**Free fatty acids in blood plasma of control male C57BL/6J mice**

Blood plasma was taken from adult male C57BL/6J mice that served as controls in a study of streptozotocin-induced insulin-deficient diabetes. These mice received vehicle injections in place of streptozotocin and blank implants in place of subcutaneous insulin implants. A targeted mass spectrometry assay measured eight common long-chain non-esterified fatty acids against standard curves.

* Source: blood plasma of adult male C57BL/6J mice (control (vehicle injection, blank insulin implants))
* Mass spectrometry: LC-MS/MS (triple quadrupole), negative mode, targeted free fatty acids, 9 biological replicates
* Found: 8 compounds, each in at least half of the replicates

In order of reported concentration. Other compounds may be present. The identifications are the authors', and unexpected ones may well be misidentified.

| Rank | Metabolite |
| --- | --- |
| 1 | Linoleic acid |
| 2 | Palmitic acid |
| 3 | Oleic acid |
| 4 | Stearic acid |
| 5 | Linolenic acid |
| 6 | Palmitoleic acid |
| 7 | Arachidonic acid |
| 8 | Myristic acid |

Linoleic, palmitic and oleic acids lead this panel, followed by stearic acid, which fits the usual makeup of circulating free fatty acids in rodents.